Uncharacterized protein (ARL5B), Gallus gallus [E1BQL0]

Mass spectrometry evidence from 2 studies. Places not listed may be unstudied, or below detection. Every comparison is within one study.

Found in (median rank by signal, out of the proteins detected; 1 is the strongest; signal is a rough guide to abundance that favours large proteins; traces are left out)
• brain; rank 3100 of 6300 (1 study)
• chondrogenic micromass culture; rank 3200 of 5900 (1 study)

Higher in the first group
• day 15 vs day 1 of chondrogenic culture, in chondrogenic micromass cultures from chicken embryonic limb bud chondroprogenitor cells: 1.7× (n=3)
• day 6 vs day 1 of chondrogenic culture, in chondrogenic micromass cultures from chicken embryonic limb bud chondroprogenitor cells: 1.6× (n=3)